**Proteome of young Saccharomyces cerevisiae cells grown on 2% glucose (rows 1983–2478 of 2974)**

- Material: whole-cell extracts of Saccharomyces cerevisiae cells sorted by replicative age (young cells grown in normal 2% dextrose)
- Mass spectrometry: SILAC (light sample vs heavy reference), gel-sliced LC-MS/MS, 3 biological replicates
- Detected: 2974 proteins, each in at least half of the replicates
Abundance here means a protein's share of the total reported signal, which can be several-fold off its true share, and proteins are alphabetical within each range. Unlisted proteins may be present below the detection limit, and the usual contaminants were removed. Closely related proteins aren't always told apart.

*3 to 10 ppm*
gene name,accession,name
ADD37,Q03233,Alpha1-proteinase inhibitor-degradation deficient protein 37
AGC1,Q12482,Mitochondrial aspartate-glutamate transporter AGC1
AIM18,P38884,"Altered inheritance of mitochondria protein 18, mitochondrial"
AIM24,P47127,"Altered inheritance of mitochondria protein 24, mitochondrial"
AIM36,Q03798,"Altered inheritance of mitochondria protein 36, mitochondrial"
ALG11,P53954,"GDP-Man:Man(3)GlcNAc(2)-PP-Dol alpha-1,2-mannosyltransferase"
ALG5,P40350,Dolichyl-phosphate beta-glucosyltransferase
ALG9,P53868,"Alpha-1,2-mannosyltransferase ALG9"
APL4,Q12028,AP-1 complex subunit gamma-1
APL6,P46682,AP-3 complex subunit beta
APS1,P35181,AP-1 complex subunit sigma-1
APS3,P47064,AP-3 complex subunit sigma
ARF3,P40994,ADP-ribosylation factor 3
ARG3,P05150,Ornithine carbamoyltransferase
ATF2,P53296,Alcohol O-acetyltransferase 2
ATG11,Q12527,Autophagy-related protein 11
ATG44,Q2V2P4,Mitofissin
ATP10,P18496,Mitochondrial ATPase complex subunit ATP10
ATP15,P21306,"ATP synthase subunit epsilon, mitochondrial"
ATP18,P81450,"ATP synthase subunit J, mitochondrial"
AXL2,P38928,Axial budding pattern protein 2
BCD1,P38772,Box C/D snoRNA protein 1
BEM3,P32873,GTPase-activating protein BEM3
BET2,P20133,Geranylgeranyl transferase type-2 subunit beta
BET4,Q00618,Geranylgeranyl transferase type-2 subunit alpha
BFR2,Q06631,Protein BFR2
BMT6,Q12291,25S rRNA (uridine(2843)-N(3))-methyltransferase
BNA4,P38169,Kynurenine 3-monooxygenase
BNI5,P53890,Bud neck protein 5
BOL1,Q3E793,BolA-like protein 1
BOL2,P53082,BolA-like protein 2
BOL3,P39724,BolA-like protein 3
BPT1,P14772,Bile pigment transporter 1
BRE5,P53741,UBP3-associated protein BRE5
BTS1,Q12051,Geranylgeranyl pyrophosphate synthase BTS1
BUD16,P39988,Putative pyridoxal kinase BUD16
BUD17,P53727,Putative pyridoxal kinase BUD17
BUD22,Q04347,Bud site selection protein 22
BUD32,P53323,EKC/KEOPS complex subunit BUD32
BUR6,P40096,Negative cofactor 2 complex subunit alpha
CAB1,Q04430,Pantothenate kinase CAB1
CAB5,Q03941,Dephospho-CoA kinase CAB5
CAT5,P41735,"5-demethoxyubiquinone hydroxylase, mitochondrial"
CBP4,P37267,Assembly factor CBP4
CDC123,Q05791,Translation initiation factor eIF2 assembly protein
CDC36,P06100,General negative regulator of transcription subunit 2
CDC7,P06243,Cell division control protein 7
CDD1,Q06549,Cytidine deaminase
CHS1,P08004,Chitin synthase 1
CHS2,P14180,Chitin synthase 2
CHS3,P29465,Chitin synthase 3
CHS5,Q12114,Chitin biosynthesis protein CHS5
CIT2,P08679,"Citrate synthase, peroxisomal"
CLA4,P48562,Serine/threonine-protein kinase CLA4
CNA1,P23287,Serine/threonine-protein phosphatase 2B catalytic subunit A1
COA3,Q3E7B2,"Cytochrome c oxidase assembly factor 3, mitochondrial"
COA6,Q3E846,Cytochrome c oxidase assembly factor 6
COG2,P53271,Conserved oligomeric Golgi complex subunit 2
COG3,P40094,Conserved oligomeric Golgi complex subunit 3
COS8,P38723,Protein COS8
COX2,P00410,Cytochrome c oxidase subunit 2
COX5A,P00424,"Cytochrome c oxidase subunit 5A, mitochondrial"
CPP1,P38216,Lipid-anchored plasma membrane protein CPP1
CPR2,P23285,Peptidyl-prolyl cis-trans isomerase B
CTS1,P29029,Endochitinase
CUE4,Q04201,CUE domain-containing protein CUE4
CUZ1,P53899,CDC48-associated ubiquitin-like/zinc finger protein 1
CWH43,P25618,Protein CWH43
CYB2,P00175,L-lactate dehydrogenase (cytochrome)
CYC3,P06182,Holocytochrome-c synthase
CYR1,P08678,Adenylate cyclase
CYT1,P07143,"Cytochrome c1, heme protein, mitochondrial"
DAP1,Q12091,Damage response protein 1
DBP10,Q12389,ATP-dependent RNA helicase DBP10
DBP3,P20447,ATP-dependent RNA helicase DBP3
DBP9,Q06218,ATP-dependent RNA helicase DBP9
DET1,Q99288,Broad-range acid phosphatase DET1
DGK1,Q12382,CTP-dependent diacylglycerol kinase 1
DIM1,P41819,Dimethyladenosine transferase
DOS2,P54858,Protein DOS2
DUF1,Q99247,DUB-associated factor 1
ECM21,P38167,Protein ECM21
ECM25,P32525,Protein ECM25
ECM31,P38122,3-methyl-2-oxobutanoate hydroxymethyltransferase
ECT1,P33412,Ethanolamine-phosphate cytidylyltransferase
EFG1,Q3E705,rRNA-processing protein EFG1
EFR3,Q03653,Protein EFR3
EGH1,P40566,Ergosteryl-beta-glucosidase
EGT2,P42835,Protein EGT2
ELP4,Q02884,Elongator complex protein 4
EMA19,Q12155,Efficient mitochondria targeting-associated protein 19
ENP1,P38333,Essential nuclear protein 1
ENT4,Q07872,Epsin-4
EPT1,P22140,Choline/ethanolaminephosphotransferase 1
ERG24,P32462,Delta(14)-sterol reductase ERG24
ERG29,P40207,Ergosterol biosynthesis protein 29
ERV1,P27882,Mitochondrial FAD-linked sulfhydryl oxidase ERV1
ERV2,Q12284,FAD-linked sulfhydryl oxidase ERV2
ESF1,Q06344,Pre-rRNA-processing protein ESF1
EXO84,P38261,Exocyst complex component EXO84
FAR11,P53917,Factor arrest protein 11
FAR8,Q05040,Factor arrest protein 8
FCY2,P17064,Purine-cytosine permease FCY2
FLC1,Q08967,Flavin carrier protein 1
FLC3,P53121,Putative flavin carrier protein 3
FMC1,P40491,"ATP synthase assembly factor FMC1, mitochondrial"
FMP10,P40098,Uncharacterized mitochondrial membrane protein FMP10
FMP40,Q08968,"Protein adenylyltransferase SelO, mitochondrial"
FMP46,P36141,"Putative redox protein FMP46, mitochondrial"
FOL3,Q12676,Dihydrofolate synthetase
FRE1,P32791,Ferric/cupric reductase transmembrane component 1
FRQ1,Q06389,Calcium-binding protein NCS-1
FUI1,P38196,Uridine permease
FZO1,P38297,Mitofusin FZO1
GAA1,P39012,GPI transamidase component GAA1
GCD14,P46959,tRNA (adenine(58)-N(1))-methyltransferase catalytic subunit TRM61
GCG1,P32656,Glutathione-specific gamma-glutamylcyclotransferase
GEF1,P37020,Anion/proton exchange transporter GEF1
GID7,P25569,GID complex subunit 7
GID8,P40208,GID complex subunit 8
GIN4,Q12263,Serine/threonine-protein kinase GIN4
GIP3,Q03016,GLC7-interacting protein 3
GLC3,P32775,"1,4-alpha-glucan-branching enzyme"
GNT1,Q12096,Glucose N-acetyltransferase 1
GPA2,P10823,Guanine nucleotide-binding protein alpha-2 subunit
GPB1,Q08886,Guanine nucleotide-binding protein subunit beta 1
GPI13,Q07830,GPI ethanolamine phosphate transferase 3
GPM3,Q12326,Phosphoglycerate mutase 3
GPN3,Q06543,GPN-loop GTPase 3
GRH1,Q04410,GRASP65 homolog protein 1
GTR1,Q00582,GTP-binding protein GTR1
GTR2,P53290,GTP-binding protein GTR2
GTT3,P39996,Glutathione transferase 3
GYL1,Q04322,Probable GTPase-activating protein GYL1
HAL9,Q12180,Halotolerance protein 9
HBT1,Q07653,Protein HBT1
HCA4,P20448,ATP-dependent RNA helicase HCA4
HDA1,P53973,Histone deacetylase HDA1
HDA2,Q06629,HDA1 complex subunit 2
HHO1,P53551,Histone H1
HIP1,P06775,Histidine permease
HNT2,P49775,Bis(5'-adenosyl)-triphosphatase
HOT13,P36078,Helper of Tim protein 13
HPM1,P40481,Histidine protein methyltransferase 1
HPR1,P17629,THO complex subunit HPR1
HRD3,Q05787,ERAD-associated E3 ubiquitin-protein ligase component HRD3
HSE1,P38753,Class E vacuolar protein-sorting machinery protein HSE1
HSL7,P38274,Protein arginine N-methyltransferase HSL7
HUB1,Q6Q546,Ubiquitin-like modifier HUB1
HUL5,P53119,E3 ubiquitin-protein ligase HUL5
HXT4,P32467,Low-affinity glucose transporter HXT4
IES6,P32617,Chromatin-remodeling complex subunit IES6
IGO2,Q9P305,mRNA stability protein IGO2
IKI1,P38874,Elongator complex protein 5
IMP4,P53941,U3 small nucleolar ribonucleoprotein protein IMP4
INO80,P53115,Chromatin-remodeling ATPase INO80
INP51,P40559,"Phosphatidylinositol 4,5-bisphosphate 5-phosphatase INP51"
IRA2,P19158,Inhibitory regulator protein IRA2
ISC1,P40015,Inositol phosphosphingolipids phospholipase C
ISU1,Q03020,"Iron sulfur cluster assembly protein 1, mitochondrial"
IZH2,Q12442,ADIPOR-like receptor IZH2
JAC1,P53193,"J-type co-chaperone JAC1, mitochondrial"
JSN1,P47135,Protein JSN1
KIN1,P13185,Serine/threonine protein kinase KIN1
KTR6,P54070,Mannosyltransferase KTR6
LAC1,P28496,Ceramide synthase LAC1
LAM5,P43560,Membrane-anchored lipid-binding protein LAM5
LDO45,P40218,Lipid droplet organization protein LDO45
LNP1,P38878,Endoplasmic reticulum junction formation protein lunapark
LRG1,P35688,Rho-GTPase-activating protein LRG1
LRO1,P40345,Phospholipid:diacylglycerol acyltransferase
LSB5,P25369,LAS seventeen-binding protein 5
LSM12,P38828,Protein LSM12
LSM8,P47093,LSM2-LSM8 complex subunit LSM8
LTE1,P07866,Guanine nucleotide exchange factor LTE1
MAD2,P40958,Mitotic spindle checkpoint component MAD2
MAK3,Q03503,N-alpha-acetyltransferase 30
MDE1,P47095,Methylthioribulose-1-phosphate dehydratase
MDL2,P33311,"ATP-dependent permease MDL2, mitochondrial"
MDM20,Q12387,N-terminal acetyltransferase B complex subunit MDM20
MED11,Q99278,Mediator of RNA polymerase II transcription subunit 11
MET8,P15807,Siroheme biosynthesis protein MET8
MGR1,P25573,Mitochondrial inner membrane i-AAA protease supercomplex subunit MGR1
MGR3,Q04472,Mitochondrial inner membrane i-AAA protease supercomplex subunit MGR3
MIC12,P38341,MICOS complex subunit MIC12
MIC27,P50945,MICOS complex subunit MIC27
MIT1,P40002,Transcriptional regulator MIT1
MLC2,Q06580,Myosin light chain 2
MOB1,P40484,DBF2 kinase activator protein MOB1
MOG1,P47123,Nuclear import protein MOG1
MOT2,P34909,General negative regulator of transcription subunit 4
MPA43,P53583,Protein MPA43
MPC1,P53157,Mitochondrial pyruvate carrier 1
MRP4,P32902,Small ribosomal subunit protein uS2m
MRP49,P32388,Large ribosomal subunit protein mL61
MRPL20,P22354,Large ribosomal subunit protein mL58
MRPL22,P53881,Large ribosomal subunit protein uL22m
MRPL24,P36525,Large ribosomal subunit protein bL28m
MRPL25,P23369,Large ribosomal subunit protein mL59
MRPL27,P36526,Large ribosomal subunit protein mL41
MRPL28,P36527,Large ribosomal subunit protein mL40
MRPL35,Q06678,Large ribosomal subunit protein mL38
MRPL36,P36531,Large ribosomal subunit protein bL31m
MRPL4,P36517,Large ribosomal subunit protein uL29m
MRPL40,P36534,Large ribosomal subunit protein uL24m
MRPL50,P53724,Large ribosomal subunit protein bL9m
MRPL6,P32904,Large ribosomal subunit protein uL6m
MRPL7,P36519,Large ribosomal subunit protein uL5m
MRPL8,P22353,Large ribosomal subunit protein bL17m
MTR2,P34232,mRNA transport regulator MTR2
MYO3,P36006,Myosin-3
MZM1,Q03429,"Mitochondrial zinc maintenance protein 1, mitochondrial"
NAS2,P40555,Probable 26S proteasome regulatory subunit p27
NAT5,Q08689,N-alpha-acetyltransferase NAT5
NBA1,Q08229,Protein NBA1
NBP35,P52920,Cytosolic Fe-S cluster assembly factor NBP35
NCA2,Q12374,Nuclear control of ATPase protein 2
NEO1,P40527,Phospholipid-transporting ATPase NEO1
NET1,P47035,Nucleolar protein NET1
NKP1,Q12493,Inner kinetochore subunit NKP1
NMA1,Q06178,Nicotinamide/nicotinic acid mononucleotide adenylyltransferase 1
NOG2,P53742,Nucleolar GTP-binding protein 2
NOP14,Q99207,Nucleolar complex protein 14
NOP16,P40007,Nucleolar protein 16
NOP53,Q12080,Ribosome biogenesis protein NOP53
NOP6,Q07623,Nucleolar protein 6
NOP9,P47077,Nucleolar protein 9
NOT5,Q12514,General negative regulator of transcription subunit 5
NPP1,P25353,Ectonucleotide pyrophosphatase/phosphodiesterase 1
NQM1,P53228,Transaldolase NQM1
NSA2,P40078,Ribosome biogenesis protein NSA2
NTA1,P40354,Protein N-terminal amidase
NUC1,P08466,Mitochondrial nuclease
NUP100,Q02629,Nucleoporin NUP100/NSP100
NUP53,Q03790,Nucleoporin NUP53
NUS1,Q12063,Dehydrodolichyl diphosphate synthase complex subunit NUS1
OPI10,Q08202,Protein OPI10
OSH3,P38713,Oxysterol-binding protein homolog 3
OSW7,P43611,Outer spore wall protein 7
OTU1,P43558,Ubiquitin thioesterase OTU1
PAN3,P36102,PAN2-PAN3 deadenylation complex subunit PAN3
PBN1,P25580,Protein PBN1
PCF11,P39081,Protein PCF11
PCL6,P40038,PHO85 cyclin-6
PDC5,P16467,Pyruvate decarboxylase isozyme 2
PDE1,P22434,"3',5'-cyclic-nucleotide phosphodiesterase 1"
PEP12,P32854,Syntaxin PEP12
PEX1,P24004,Peroxisomal ATPase PEX1
PEX14,P53112,Peroxisomal membrane protein PEX14
PEX19,Q07418,Peroxisomal membrane protein import receptor PEX19
PEX30,Q06169,Peroxisomal membrane protein PEX30
PEX6,P33760,Peroxisomal ATPase PEX6
PHA2,P32452,Probable prephenate dehydratase
PHO90,P39535,Low-affinity phosphate transporter PHO90
PIK1,P39104,Phosphatidylinositol 4-kinase PIK1
PIN3,Q06449,[PSI+] inducibility protein 3
PIN4,P34217,RNA-binding protein PIN4
PLP1,Q04004,Phosducin-like protein 1
PMT6,P42934,Dolichyl-phosphate-mannose--protein mannosyltransferase 6
POL2,P21951,DNA polymerase epsilon catalytic subunit A
POM34,Q12445,Nucleoporin POM34
POS5,Q06892,"NADH kinase POS5, mitochondrial"
PRP19,P32523,Pre-mRNA-processing factor 19
PRP28,P23394,Pre-mRNA-splicing ATP-dependent RNA helicase PRP28
PRP8,P33334,Pre-mRNA-splicing factor 8
PSD1,P39006,"Phosphatidylserine decarboxylase proenzyme 1, mitochondrial"
PSK2,Q08217,Serine/threonine-protein kinase PSK2
PSP1,P50896,Protein PSP1
PTA1,Q01329,Pre-tRNA-processing protein PTA1
PTC1,P35182,Protein phosphatase 2C homolog 1
PUP3,P25451,Proteasome subunit beta type-3
PXL1,P36166,Paxillin-like protein 1
PXP2,P47148,Peroxisomal protein 2
QCR8,P08525,"Cytochrome b-c1 complex subunit 8, mitochondrial"
QDR2,P40474,Quinidine resistance protein 2
RAI1,P53063,Decapping nuclease RAI1
RAS1,P01119,Ras-like protein 1
RAV1,P47104,Regulator of V-ATPase in vacuolar membrane protein 1
RCL1,Q08096,rRNA processing protein RCL1
RDS3,Q06835,Pre-mRNA-splicing factor RDS3
REG1,Q00816,Resistance to glucose repression protein 1
REP1,P03871,Partitioning protein REP1
REP2,P03872,Partitioning protein REP2
RER2,P35196,Dehydrodolichyl diphosphate synthase complex subunit RER2
REX2,P54964,"Oligoribonuclease, mitochondrial"
RFC5,P38251,Replication factor C subunit 5
RGA1,P39083,Rho-type GTPase-activating protein 1
RIB2,Q12362,Bifunctional protein RIB2
RIC1,P40395,Guanine nucleotide exchange factor subunit RIC1
RIF1,P29539,Telomere length regulator protein RIF1
RIM2,P38127,Mitochondrial pyrimidine nucleotide transporter RIM2
RIM20,Q12033,pH-response regulator protein palA/RIM20
RMT2,Q03305,Protein arginine N-methyltransferase 2
ROK1,P45818,ATP-dependent RNA helicase ROK1
ROY1,Q04847,Non-SCF-type F-box protein ROY1
RPA14,P50106,DNA-directed RNA polymerase I subunit RPA14
RPB3,P16370,DNA-directed RNA polymerase II subunit RPB3
RPB8,P20436,"DNA-directed RNA polymerases I, II, and III subunit RPABC3"
RPB9,P27999,DNA-directed RNA polymerase II subunit RPB9
RPC17,P47076,DNA-directed RNA polymerase III subunit RPC9
RPC53,P25441,DNA-directed RNA polymerase III subunit RPC4
RPL15B,P54780,Large ribosomal subunit protein eL15B
RPL40A/RPL40B,P0CH08,Ubiquitin-ribosomal protein eL40A fusion protein
RPN14,P53196,26S proteasome regulatory subunit RPN14
RQC2,Q12532,Ribosome quality control complex subunit 2
RRD1,P40454,Serine/threonine-protein phosphatase 2A activator 1
RRP4,P38792,Exosome complex component RRP4
RRP40,Q08285,Exosome complex component RRP40
RRP42,Q12277,Exosome complex component RRP42
RRP43,P25359,Exosome complex component RRP43
RRP6,Q12149,Exosome complex exonuclease RRP6
RSE1,Q04693,Pre-mRNA-splicing factor RSE1
RSM19,P53733,Small ribosomal subunit protein uS19m
RSM25,P40496,Small ribosomal subunit protein mS23
RSM7,P47150,Small ribosomal subunit protein uS7m
RSR1,P13856,Ras-related protein RSR1
RTF1,P53064,RNA polymerase-associated protein RTF1
RTN2,Q12443,Reticulon-like protein 2
RTR1,P40084,RNA polymerase II subunit B1 CTD phosphatase RTR1
RTT102,P53330,Regulator of Ty1 transposition protein 102
RXT3,Q07458,Transcriptional regulatory protein RXT3
SAM3,Q08986,S-adenosylmethionine permease SAM3
SAT4,P25333,Serine/threonine-protein kinase HAL4/SAT4
SCO2,P38072,"Protein SCO2, mitochondrial"
SCW10,Q04951,Probable family 17 glucosidase SCW10
SDA1,P53313,Protein SDA1
SDH5,Q08230,"Succinate dehydrogenase assembly factor 2, mitochondrial"
SDH7,Q04401,"Succinate dehydrogenase assembly factor 3, mitochondrial"
SDS23,P53172,Protein SDS23
SDT1,P53078,Suppressor of disruption of TFIIS
SEC10,Q06245,Exocyst complex component SEC10
SEC11,P15367,Signal peptidase complex catalytic subunit SEC11
SEC16,P48415,COPII coat assembly protein SEC16
SEC3,P33332,Exocyst complex component SEC3
SEC65,P29478,Signal recognition particle subunit SEC65
SED4,P25365,Putative guanine nucleotide-exchange factor SED4
SED5,Q01590,Integral membrane protein SED5
SFT1,P43682,Protein transport protein SFT1
SGT1,Q08446,Protein SGT1
SHE3,P38272,SWI5-dependent HO expression protein 3
SIL1,Q08199,Nucleotide exchange factor SIL1
SIR2,P06700,NAD-dependent histone deacetylase SIR2
SIW14,P53965,Inositol diphosphatase SIW14
SKI6,P46948,Exosome complex component SKI6
SKN7,P38889,Transcription factor SKN7
SKY1,Q03656,Serine/threonine-protein kinase SKY1
SLG1,P54867,Protein SLG1
SMD1,Q02260,Small nuclear ribonucleoprotein Sm D1
SMD3,P43321,Small nuclear ribonucleoprotein Sm D3
SMM1,P53720,tRNA-dihydrouridine(20) synthase [NAD(P)+]
SNF2,P22082,Transcription regulatory protein SNF2
SNL1,P40548,HSP70 co-chaperone SNL1
SNX4,P47057,Sorting nexin-4
SPB1,P25582,27S pre-rRNA (guanosine(2922)-2'-O)-methyltransferase
SPC42,P36094,Spindle pole body component SPC42
SPC72,P39723,Gamma tubulin complex adapter SPC72
SPN1,Q06505,Transcription factor SPN1
SPT7,P35177,SAGA complex subunit SPT7
SRB2,P34162,Mediator of RNA polymerase II transcription subunit 20
SRB6,P32570,Mediator of RNA polymerase II transcription subunit 22
SRO7,Q12038,Lethal(2) giant larvae protein homolog SRO7
SRP14,P38985,Signal recognition particle subunit SRP14
SRY1,P36007,L-threo-3-hydroxyaspartate ammonia-lyase
SSK1,Q07084,Osmolarity two-component system protein SSK1
SSM4,P40318,ERAD-associated E3 ubiquitin-protein ligase DOA10
SSN2,P38931,Mediator of RNA polymerase II transcription subunit 13
STE13,P33894,Dipeptidyl aminopeptidase A
STE18,P18852,Guanine nucleotide-binding protein subunit gamma
STH1,P32597,Nuclear protein STH1/NPS1
STV1,P37296,"V-type proton ATPase subunit a, Golgi isoform"
SUA5,P32579,Threonylcarbamoyl-AMP synthase
SWA2,Q06677,Auxilin-like clathrin uncoating factor SWA2
SWD2,P36104,COMPASS component SWD2
SWI1,P09547,SWI/SNF chromatin-remodeling complex subunit SWI1
SWI6,P09959,Regulatory protein SWI6
SYN8,P31377,Syntaxin-8
SYO1,Q07395,Synchronized import protein 1
TAF12,Q03761,SAGA complex/transcription factor TFIID complex subunit TAF12
TAF5,P38129,SAGA complex/transcription factor TFIID complex subunit TAF5
TAH18,Q12181,NADPH-dependent diflavin oxidoreductase 1
TAT1,P38085,Valine/tyrosine/tryptophan amino-acid permease 1
TDA2,P40045,Topoisomerase I damage affected protein 2
TES1,P41903,Peroxisomal acyl-coenzyme A thioester hydrolase 1
TGL1,P34163,Sterol esterase TGL1
TGL4,P36165,Triacylglycerol lipase 4
THO2,P53552,THO complex subunit 2
THP2,O13539,THO complex subunit THP2
TIM11,P81449,"ATP synthase subunit e, mitochondrial"
TIM8,P57744,Mitochondrial import inner membrane translocase subunit TIM8
TIP20,P33891,Protein transport protein TIP20
TLG1,Q03322,t-SNARE affecting a late Golgi compartment protein 1
TMA46,Q12000,Translation machinery-associated protein 46
TMA7,Q3E764,Translation machinery-associated protein 7
TMN3,P40071,Transmembrane 9 superfamily member 3
TOA2,P32774,Transcription initiation factor IIA subunit 2
TOM71,P38825,Protein TOM71
TOP1,P04786,DNA topoisomerase 1
TOR2,P32600,Serine/threonine-protein kinase TOR2
TPO2,P53283,Polyamine transporter 2
TPT1,Q12272,tRNA 2'-phosphotransferase
TRS130,Q03660,Trafficking protein particle complex II-specific subunit 130
TRS23,Q03784,Trafficking protein particle complex subunit 23
TRS31,Q03337,Trafficking protein particle complex subunit 31
TRS33,Q99394,Trafficking protein particle complex subunit 33
TSA2,Q04120,Peroxiredoxin TSA2
TSC10,P38342,3-ketodihydrosphingosine reductase TSC10
TSC3,Q3E790,Serine palmitoyltransferase-regulating protein TSC3
TSR1,Q07381,Ribosome biogenesis protein TSR1
TUB4,P53378,Tubulin gamma chain
TVP18,Q04767,Golgi apparatus membrane protein TVP18
TVP23,P38962,Golgi apparatus membrane protein TVP23
UBC6,P33296,Ubiquitin-conjugating enzyme E2 6
UBC8,P28263,Ubiquitin-conjugating enzyme E2-24 kDa
UBP13,P38187,Ubiquitin carboxyl-terminal hydrolase 13
UBX2,Q04228,UBX domain-containing protein 2
UBX5,Q06682,UBX domain-containing protein 5
UBX7,P38349,UBX domain-containing protein 7
UGA2,P38067,Succinate-semialdehyde dehydrogenase [NADP(+)]
UNG1,P12887,Uracil-DNA glycosylase
URH1,Q04179,Uridine nucleosidase
UTH1,P36135,Probable secreted beta-glucosidase UTH1
UTP14,Q04500,U3 small nucleolar RNA-associated protein 14
UTP20,P35194,U3 small nucleolar RNA-associated protein 20
UTP5,Q04177,U3 small nucleolar RNA-associated protein 5
UTP6,Q02354,U3 small nucleolar RNA-associated protein 6
UTP7,P40055,U3 small nucleolar RNA-associated protein 7
UTR1,P21373,NAD(+) kinase
VAC14,Q06708,Vacuole morphology and inheritance protein 14
VFA1,P40080,VPS4-associated protein 1
VHC1,P38329,Vacuolar cation-chloride cotransporter 1
VID22,Q05934,Vacuolar import and degradation protein 22
VID30,P53076,GID complex subunit 1
VMA22,P38784,Vacuolar ATPase assembly protein VMA22
VMS1,Q04311,tRNA endonuclease VMS1
VPS27,P40343,Vacuolar protein sorting-associated protein 27
VPS5,Q92331,Vacuolar protein sorting-associated protein 5
VPS53,P47061,Vacuolar protein sorting-associated protein 53
VPS68,Q12016,Vacuolar protein sorting-associated protein 68
VRP1,P37370,Verprolin
VTH1/VTH2,P40438,VPS10 homolog 1
WHI3,P34761,Protein WHI3
WHI4,Q07655,Protein WHI4
YAE1,P47118,Protein YAE1
YAK1,P14680,Dual specificity protein kinase YAK1
YBL028C,P38202,UPF0642 protein YBL028C
YBL029C-A,Q3E756,UPF0768 protein YBL029C-A
YBL055C,P34220,Deoxyribonuclease Tat-D
YBP2,P53169,YAP1-binding protein 2
YBR126W-A,Q8TGU7,Uncharacterized protein YBR126W-A
YBR241C,P38142,Probable metabolite transport protein YBR241C
YBR242W,P38331,5'-deoxynucleotidase YBR242W
YCG1,Q06680,Condensin complex subunit 3
YCH1,P42937,CDC25-like phosphatase YCH1
YCR043C,P25361,Uncharacterized protein YCR043C
YCR051W,P25631,Ankyrin repeat-containing protein YCR051W
YCS4,Q06156,Condensin complex subunit 1
YDL144C,Q07589,Uncharacterized protein YDL144C
YER152C,P10356,Uncharacterized protein YER152C
YFR045W,P43617,Uncharacterized mitochondrial carrier YFR045W
YGL242C,P53066,Ankyrin repeat-containing protein YGL242C
YGR017W,P53210,Uncharacterized protein YGR017W
YGR117C,P53270,Uncharacterized protein YGR117C
YHC1,Q05900,U1 small nuclear ribonucleoprotein C
YHR122W,P38829,MIP18 family protein YHR122W
YIF1,P53845,Protein transport protein YIF1
YIP5,P53108,Protein YIP5
YJL070C,P40361,Inactive deaminase YJL070C
YKL107W,P34251,Uncharacterized oxidoreductase YKL107W
YLF2,P38746,Obg-like ATPase homolog
YLR126C,Q12288,Putative glutamine amidotransferase YLR126C
YLR225C,Q05948,Uncharacterized SVF1-like protein YLR225C
YLR345W,Q06137,"Putative 6-phosphofructo-2-kinase/fructose-2,6-bisphosphatase YLR345W"
YML082W,Q04533,Putative cystathionine gamma-synthase YML082W
YML6,P51998,Large ribosomal subunit protein uL4m
YMR295C,Q03559,Uncharacterized protein YMR295C
YPK9,Q12697,Vacuolar cation-transporting ATPase YPK9
YPL067C,Q02754,Uncharacterized protein YPL067C
YPR010C-A,A5Z2X5,UPF0495 protein YPR010C-A
YPR114W,Q06107,Uncharacterized TLC domain-containing protein YPR114W
YRB30,P53107,Ran-specific GTPase-activating protein 30
YSH1,Q06224,Endoribonuclease YSH1
ZNG1,P53729,Zinc-regulated GTPase metalloprotein activator 1
ZRT3,P34240,Zinc-regulated transporter 3

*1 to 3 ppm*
gene,accession,protein
CHS7,P38843,Chitin synthase export chaperone
CYT2,Q00873,Holocytochrome-c1 synthase
FMN1,Q03778,Riboflavin kinase
HER1,Q12276,HMG2-induced ER-remodeling protein 1
ITR1,P30605,Myo-inositol transporter 1
MET3,P08536,Sulfate adenylyltransferase
OST6,Q03723,Dolichyl-diphosphooligosaccharide--protein glycosyltransferase subunit OST6
PIR1,Q03178,Cell wall mannoprotein PIR1
PPM2,Q08282,tRNA wybutosine-synthesizing protein 4
PTI1,P39927,Protein PTI1
RPC31,P17890,DNA-directed RNA polymerase III subunit RPC7
THI20,Q08224,Hydroxymethylpyrimidine/phosphomethylpyrimidine kinase THI20
YGR127W,P53275,Uncharacterized protein YGR127W